== APT2, Adenine phosphoribosyltransferase 2 in Arabidopsis thaliana ==

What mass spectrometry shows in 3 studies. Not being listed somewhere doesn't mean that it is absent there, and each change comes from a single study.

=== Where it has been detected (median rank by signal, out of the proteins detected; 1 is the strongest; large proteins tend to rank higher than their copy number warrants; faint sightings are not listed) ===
seedling; #4000 of 6200 (2 studies, 3700 to 4200)

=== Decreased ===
nitrogen starvation vs control with nitrogen, in atg5 knockout, in Arabidopsis thaliana plants: 4.4× (n=4)
nitrogen starvation vs control with nitrogen, in atg8 nine-gene mutant, in Arabidopsis thaliana plants: quantified only in atg8 control (n=4)